**Acylcarnitines in trypsin-harvested human skin fibroblasts**

Cultured human dermal fibroblasts were detached with trypsin, pelleted, frozen and stored for 48 hours at -80 °C before targeted LC-MS/MS of free carnitine and acylcarnitines. Acylcarnitines carry fatty acyl groups into mitochondria for beta-oxidation and reflect the cell's acyl-CoA pools. Fibroblasts are widely used to diagnose inherited defects of fatty acid oxidation.

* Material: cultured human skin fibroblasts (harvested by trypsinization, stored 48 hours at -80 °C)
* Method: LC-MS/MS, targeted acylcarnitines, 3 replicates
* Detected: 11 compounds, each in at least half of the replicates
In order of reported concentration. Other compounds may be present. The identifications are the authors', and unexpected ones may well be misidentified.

1. Carnitine
2. CAR 4:0
3. CAR 2:0
4. CAR 3:0
5. CAR 16:0
6. CAR 18:1
7. CAR 5:0
8. CAR 14:0
9. CAR 8:0
10. CAR 18:0
11. CAR 12:0

Free carnitine is the largest species. Short-chain acylcarnitines (C2, C3, C4) and palmitoylcarnitine (C16:0) follow, while medium-chain species such as C8 and C12 are minor.